TUL1, Transmembrane E3 ubiquitin-protein ligase 1 in Saccharomyces cerevisiae

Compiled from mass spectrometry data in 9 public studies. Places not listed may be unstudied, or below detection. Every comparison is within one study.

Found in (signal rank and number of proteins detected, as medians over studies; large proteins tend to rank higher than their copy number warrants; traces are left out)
- cultured cells  no. 2600 of 3800 (5 studies, 600 to 3100)

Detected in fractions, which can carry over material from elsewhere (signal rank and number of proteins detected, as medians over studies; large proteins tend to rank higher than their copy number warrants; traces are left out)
- cultured cells, vacuoles  no. 480 of 2000 (1 study)
- cultured cells, vacuolar membrane  no. 600 of 2600 (1 study)

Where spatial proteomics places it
- golgi apparatus  yeast cells
- Golgi apparatus  yeast cells

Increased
- wild-type Saccharomyces cerevisiae cells grown in SCD medium | tunicamycin (4 h) vs untreated | quantified only in WT tunicamycin 4 h (n=4)
- wild-type Saccharomyces cerevisiae cells grown in SCD medium | tunicamycin (4 h) vs untreated, in rpn4 deletion cells | quantified only in rpn4 tunicamycin 4 h (n=4)

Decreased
- diploid SK1 budding yeast cells | 10 h vs 0 h in sporulation medium | 1.5-fold (n=3)